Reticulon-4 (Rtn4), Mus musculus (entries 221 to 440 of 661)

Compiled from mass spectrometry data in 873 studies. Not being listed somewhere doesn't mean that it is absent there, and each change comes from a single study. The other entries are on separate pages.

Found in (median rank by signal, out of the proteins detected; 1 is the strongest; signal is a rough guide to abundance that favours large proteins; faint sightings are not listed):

• hippocampal graft (Homo sapiens with Mus musculus) | rank 1100 of 7600 (1 study)
• small intestine epithelium | rank 800 of 4200 (2 studies, 670 to 940)
• lung tumor | rank 870 of 5000 (2 studies, 820 to 920)
• lineage-negative bone marrow cells | rank 780 of 4000 (1 study)
• muscle satellite cells | rank 640 of 2700 (1 study)
• neocortex | rank 900 of 5100 (1 study)
• intestinal crypt (Paneth cell-enriched) | rank 400 of 1000 (1 study)
• fetal liver HSPCs | rank 770 of 3800 (1 study)
• Hoxb8 progenitor cells | rank 880 of 4800 (1 study)
• peritoneal mast cells | rank 890 of 4700 (1 study)
• tail tendon | rank 630 of 2300 (1 study)
• jejunum | rank 970 of 5400 (3 studies, 820 to 2400)
• preosteoclasts | rank 1000 of 5600 (1 study)
• pancreatic epithelial cells | rank 1000 of 5400 (1 study)
• B16 cells | rank 1000 of 5600 (1 study)
• left ventricle | rank 950 of 4700 (6 studies, 760 to 1600)
• testis | rank 1000 of 5500 (8 studies, middle half 590 to 1200)
• B cells | rank 1100 of 6000 (3 studies, 780 to 2800)
• heart left ventricle | rank 840 of 3500 (6 studies, 590 to 1100)
• skin | rank 730 of 2600 (4 studies, 340 to 1300)
• E0771 cells | rank 1100 of 6000 (1 study)
• heart | rank 880 of 3600 (31 studies, middle half 600 to 1300)
• AML cells | rank 1100 of 5600 (1 study)
• kidney (Mus musculus with Mouse kidney parvovirus) | rank 680 of 2100 (1 study)
• Hoxb8-derived neutrophils | rank 930 of 3900 (1 study)
• kidney abscess (Mus musculus with Staphylococcus aureus) | rank 680 of 2100 (1 study)
• mammary xenograft tumor (Homo sapiens with Mus musculus) | rank 1400 of 8100 (1 study)
• colon (Mus musculus with Citrobacter rodentium) | rank 1000 of 4700 (1 study)
• bone marrow-derived dendritic cells (Mus musculus with Murine coronavirus) | rank 760 of 2600 (1 study)
• pancreas | rank 1300 of 7000 (3 studies, 980 to 1400)
• dorsal root ganglion macrophages | rank 660 of 1900 (1 study)
• cecum | rank 990 of 4200 (1 study)
• hepatocytes | rank 1100 of 5300 (4 studies, 640 to 2000)
• kidney tubules | rank 1200 of 6100 (2 studies, 1100 to 1300)
• cytotoxic T cells | rank 1300 of 6600 (5 studies, 970 to 2000)
• blood myeloid cells | rank 1200 of 6000 (1 study)
• intestinal dendritic cells | rank 380 of 580 (1 study)
• cardiomyocytes | rank 1000 of 3900 (2 studies, 900 to 1100)
• saliva | rank 840 of 2700 (1 study)
• bone marrow monocytes | rank 1100 of 4100 (1 study)
• N9 microglia | rank 1300 of 6300 (1 study)
• peritoneal macrophages | rank 1400 of 6800 (1 study)
• colon epithelium (Mus musculus with Citrobacter rodentium) | rank 1300 of 6300 (1 study)
• cornea (Mus musculus with Homo sapiens) | rank 490 of 830 (1 study)
• skeletal muscle endothelial cells | rank 490 of 810 (1 study)
• primary hepatocytes | rank 1200 of 4900 (2 studies, 1100 to 1300)
• small intestine | rank 1400 of 6000 (2 studies, 1300 to 1400)
• CD8+ T cells | rank 1400 of 6700 (12 studies, middle half 1300 to 1600)
• heart endothelial cells | rank 510 of 820 (1 study)
• peritoneal exudate cells | rank 1200 of 4700 (1 study)
• gastric epithelial cells | rank 1200 of 4400 (1 study)
• intestinal crypts | rank 1100 of 3800 (2 studies, 250 to 1900)
• spermatogonia | rank 1400 of 5900 (2 studies, 890 to 1800)
• marginal zone B cells | rank 1200 of 4900 (1 study)
• splenic marginal zone B cells | rank 1300 of 4900 (1 study)
• morula | rank 1000 of 3300 (3 studies, 670 to 2500)
• cornea | rank 580 of 1000 (2 studies, 480 to 670)
• oocytes | rank 1100 of 3600 (5 studies, 350 to 1600)
• pre-B cells | rank 1000 of 3100 (1 study)
• embryo | rank 1400 of 5400 (2 studies, 780 to 2000)
• kidney | rank 1400 of 5200 (23 studies, middle half 910 to 1700)
• naive CD8+ T cells | rank 1300 of 4700 (2 studies, 1200 to 1400)
• ileum | rank 770 of 1600 (3 studies, 610 to 790)
• lung neutrophils | rank 1200 of 4000 (2 studies, 590 to 1900)
• ileum (Mus musculus with Schistosoma mansoni) | rank 650 of 1100 (1 study)
• hematopoietic progenitor cells | rank 1600 of 6600 (1 study)
• Paneth cells | rank 1400 of 4600 (1 study)
• Paneth cells (Mus musculus with Salmonella enterica) | rank 1400 of 4600 (1 study)
• natural killer cells | rank 1400 of 4600 (2 studies, 1400 to 1500)
• mini-oocytes | rank 1700 of 6000 (1 study)
• T cells | rank 1700 of 6100 (3 studies, 1400 to 2000)
• pancreatic ductal adenocarcinoma xenograft (Homo sapiens with Mus musculus) | rank 1200 of 2800 (1 study)
• activated B cells | rank 1900 of 7800 (2 studies, 1400 to 2500)
• bone marrow pro/pre-B cells | rank 1400 of 4200 (1 study)
• synovial fluid cells | rank 1300 of 3100 (1 study)
• liver | rank 1600 of 5100 (78 studies, middle half 1200 to 2100)
• oocytes and preimplantation embryos | rank 1200 of 2600 (1 study)
• blood progenitor cells | rank 2100 of 8300 (1 study)
• spleen B cells | rank 1800 of 5900 (2 studies, 1700 to 1900)
• abscess interface (Mus musculus with Staphylococcus aureus) | rank 1100 of 2200 (1 study)
• lymph node T cells | rank 2000 of 7000 (1 study)
• J774A.1 cells | rank 1800 of 5900 (1 study)
• leukemia stem cells | rank 1900 of 6100 (2 studies, 1200 to 2600)
• forearm bone | rank 2000 of 6400 (1 study)
• reticulocytes | rank 1100 of 2000 (1 study)
• sublingual gland | rank 1500 of 3900 (1 study)
• mammary tumor cells | rank 1300 of 2800 (2 studies, 900 to 1700)
• T-cell blasts | rank 1600 of 4100 (1 study)
• LSK hematopoietic stem and progenitor cells | rank 990 of 1500 (1 study)
• pelvis | rank 2000 of 6100 (1 study)
• 1-cell embryo | rank 1300 of 2500 (1 study)
• colon enterocytes | rank 1000 of 1500 (1 study)
• Hoxb8-FL cells | rank 1300 of 2600 (1 study)
• colon absorptive progenitor cells | rank 1100 of 1600 (1 study)
• full-grown oocytes | rank 1500 of 3200 (2 studies, 970 to 2000)
• colon crypt stem cells | rank 1100 of 1600 (1 study)
• blood basophils | rank 1600 of 3700 (1 study)
• bone marrow neutrophils | rank 1700 of 4000 (3 studies, 880 to 2100)
• CD4+ T cells | rank 2300 of 7100 (5 studies, 1100 to 2900)
• 2-cell embryo | rank 1300 of 2200 (1 study)
• femur | rank 2200 of 6200 (1 study)
• lens fiber cells | rank 1400 of 2300 (1 study)
• prostate | rank 1600 of 3100 (2 studies, 1400 to 1800)
• kidney cortex | rank 1200 of 1800 (1 study)
• preMegE bone marrow progenitors | rank 1900 of 4200 (1 study)
• Th2 cells | rank 2600 of 7200 (2 studies, 1600 to 3600)
• alveolar type 2 cells | rank 1900 of 3700 (1 study)
• induced regulatory T cells | rank 2000 of 3800 (1 study)
• 4-cell embryo | rank 2000 of 3600 (2 studies, 940 to 3000)
• peripheral nerve | rank 1800 of 2900 (1 study)
• cerebrospinal fluid | rank 1600 of 2400 (2 studies, 1300 to 1900)
• 8-cell embryo | rank 2100 of 3900 (2 studies, 930 to 3200)
• submandibular gland | rank 2100 of 3900 (1 study)
• preCFU-E bone marrow progenitors | rank 2300 of 4400 (1 study)
• Th17 cells | rank 2400 of 4600 (2 studies, 980 to 3800)
• calvaria | rank 2400 of 4600 (1 study)
• pancreatic cancer organoids | rank 2700 of 5100 (1 study)
• late 2-cell embryo | rank 2700 of 5200 (2 studies, 2300 to 3200)
• MII oocytes | rank 2800 of 5200 (3 studies, 1300 to 3100)
• sperm | rank 2600 of 4600 (2 studies, 2400 to 2900)
• naive CD4+ T cells | rank 2400 of 3800 (2 studies, 1900 to 3000)
• BMA3.1A7 cells | rank 3000 of 5500 (1 study)
• activated splenocytes | rank 3200 of 5000 (1 study)

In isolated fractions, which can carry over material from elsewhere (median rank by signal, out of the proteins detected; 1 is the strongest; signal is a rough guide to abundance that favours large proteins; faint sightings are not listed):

• hepatic stellate cells, membranes | rank 14 of 3900 (1 study)
• gonadal white adipocytes, culture medium | rank 27 of 6900 (1 study)
• E0771 LM2 cells, plasma membrane | rank 25 of 3300 (1 study)
• COPI vesicles | rank 13 of 560 (1 study)
• embryonic fibroblasts, membranes | rank 37 of 3700 (1 study)
• J774 macrophages, light membranes | rank 43 of 3100 (1 study)
• primary myoblasts, cytoplasm | rank 59 of 3800 (1 study)
• small intestinal epithelial cells, membranes | rank 86 of 6400 (1 study)
• retina, membranes | rank 72 of 2600 (2 studies, 35 to 110)
• brain, membranes | rank 88 of 3900 (3 studies, 64 to 160)
• brain, synaptic vesicles | rank 81 of 3100 (1 study)
• brain endothelial cells, extracellular vesicles | rank 110 of 4900 (1 study)
• bone marrow, membranes | rank 160 of 8500 (1 study)
• forebrain, integral membranes | rank 80 of 1900 (1 study)
• adipocytes, extracellular vesicles | rank 82 of 1800 (1 study)
• cerebral cortex, synaptoneurosomes | rank 150 of 5500 (2 studies, 140 to 170)
• hippocampus, synaptic membranes | rank 120 of 2900 (1 study)
• bone marrow-derived macrophages, phagosomes | rank 110 of 2100 (1 study)
• cerebral cortex, synaptosomes | rank 200 of 6400 (2 studies, 110 to 280)
• cortical neuron neurites, neurites | rank 170 of 4500 (1 study)
• lung, extracellular vesicles | rank 130 of 2600 (1 study)
• bone marrow, cytoplasm | rank 230 of 8000 (1 study)
• GT1-7 cells, mitochondria | rank 160 of 3400 (1 study)
• hippocampus, autophagic vesicles | rank 110 of 1800 (1 study)
• hippocampus, FACS-sorted mossy fiber synaptosomes | rank 130 of 2400 (1 study)
• skeletal muscle, soluble fraction | rank 150 of 3100 (1 study)
• brain, synaptoneurosomes | rank 180 of 4300 (1 study)
• urinary bladder, integral membranes | rank 120 of 1800 (1 study)
• brain and spinal cord, myelin | rank 180 of 4400 (1 study)
• GT1-7 cells, light organelle pellet | rank 170 of 3500 (1 study)
• tail tendon, soluble fraction | rank 150 of 2600 (1 study)
• bone marrow-derived dendritic cells, phagosomes | rank 150 of 2300 (1 study)
• frontal cortex, synaptosomes | rank 180 of 3000 (1 study)
• hepatic stellate cells, cytosol | rank 180 of 3100 (1 study)
• brain, synaptosomes | rank 140 of 1800 (1 study)
• hippocampus, cytosol | rank 290 of 7800 (1 study)
• brain, amyloid plaques | rank 82 of 610 (1 study)
• brain, RNA-bound proteins (XRNAX) | rank 87 of 670 (1 study)
• cortical neurons, axons | rank 120 of 1100 (1 study)
• 9091 pancreatic cancer cells, culture medium | rank 180 of 2700 (1 study)
• dermal microvascular endothelial cells, extracellular vesicles | rank 220 of 3300 (1 study)
• hippocampus, synaptosomes | rank 240 of 3900 (6 studies, 99 to 420)
• pancreas, soluble fraction | rank 240 of 4000 (1 study)
• cerebral cortex, cytosol | rank 350 of 8200 (1 study)
• striatum synaptosomes, synaptosomes | rank 200 of 2500 (1 study)
• cortical neurons, membranes | rank 180 of 1900 (1 study)
• spinal cord, insoluble fraction | rank 260 of 3800 (1 study)
• prefrontal cortex, synaptic membranes | rank 240 of 3100 (1 study)
• brain, myelin | rank 130 of 840 (4 studies, 88 to 160)
• gastrocnemius muscle, soluble fraction | rank 310 of 4300 (1 study)
• skeletal muscle, integral membranes | rank 160 of 1100 (1 study)
• cortical neuron soma, soma | rank 380 of 5800 (1 study)
• cerebellum, synaptic membranes | rank 280 of 3000 (1 study)
• cortical cultures, culture medium (Mus musculus with Human alphaherpesvirus 1) | rank 260 of 2600 (1 study)
• tail tendon, high salt/SDS extract | rank 180 of 1100 (1 study)
• placenta, extracellular vesicles | rank 180 of 1200 (1 study)
• embryonic stem cells, cytosol | rank 300 of 3300 (1 study)
• astrocytes, culture medium | rank 320 of 3400 (1 study)
• hippocampus, plaque penumbra 2 | rank 120 of 440 (1 study)
• C2C12 cells, cytoplasm | rank 460 of 6900 (1 study)
• cortical cultures, culture medium | rank 280 of 2500 (1 study)
• brain, mitochondria | rank 300 of 2700 (2 studies, 280 to 320)
• inferior colliculus, synaptosome-enriched P2 fraction | rank 400 of 4700 (1 study)
• RAW264.7 cells, phagosomes | rank 320 of 2800 (1 study)
• striatum, synaptosomes | rank 530 of 7800 (1 study)
• 3T3-J2 fibroblasts, culture medium | rank 200 of 1100 (1 study)
• synaptosomes | rank 290 of 2300 (2 studies, 240 to 340)
• embryonic fibroblasts, chromatin gradient fraction 3 | rank 200 of 990 (1 study)
• TKE2 cells, extracellular vesicles | rank 230 of 1200 (1 study)
• 4T1 cells, big extracellular vesicles | rank 170 of 620 (1 study)
• retina outer nuclear layer, outer nuclear layer | rank 390 of 3200 (1 study)
• lung, integral membranes | rank 330 of 2200 (1 study)
• small intestinal epithelial cells, cytosol | rank 500 of 4900 (1 study)
• striatum, synaptic membranes | rank 380 of 2700 (2 studies, 370 to 380)
• splenic dendritic cells, intracellular compartment | rank 280 of 1500 (1 study)
• skeletal muscle, myofibrillar fraction | rank 240 of 1100 (1 study)
• embryonic fibroblasts, chromatin gradient fraction 2 | rank 330 of 1900 (1 study)
• lung, soluble fraction | rank 330 of 1900 (1 study)
• brain, extracellular vesicles | rank 370 of 2100 (3 studies, 88 to 380)
• retina photoreceptor segments, photoreceptor segments | rank 450 of 3000 (1 study)
• bone marrow-derived macrophages, culture medium | rank 290 of 1200 (1 study)
• C2C12 myotubes, culture medium | rank 290 of 1200 (1 study)
• embryonic fibroblasts, chromatin gradient fraction 4 | rank 360 of 1900 (1 study)
• heart, membranes | rank 590 of 4900 (1 study)
• cerebellar neurons, axons | rank 290 of 1100 (1 study)
• splenic dendritic cells, plasma membrane | rank 340 of 1400 (1 study)
• bone marrow neutrophils, neutrophil extracellular traps | rank 630 of 4600 (1 study)
• cerebral cortex, synaptic membranes | rank 310 of 1100 (1 study)
• iKras PDAC cells, OOPS organic phase | rank 490 of 2600 (1 study)
• testis, 80S ribosomes | rank 350 of 1300 (1 study)
• embryonic fibroblasts, cytoplasm | rank 460 of 2000 (1 study)
• lung, insoluble fraction | rank 480 of 2000 (1 study)
• lung, nuclear extract | rank 1000 of 7400 (1 study)
• cancer-associated fibroblasts, culture medium | rank 710 of 3400 (1 study)
• dental epithelium, nucleus | rank 600 of 2000 (1 study)
• brown adipocytes, mitochondria | rank 800 of 3200 (1 study)
• mesothelial cells, membranes | rank 1100 of 6000 (1 study)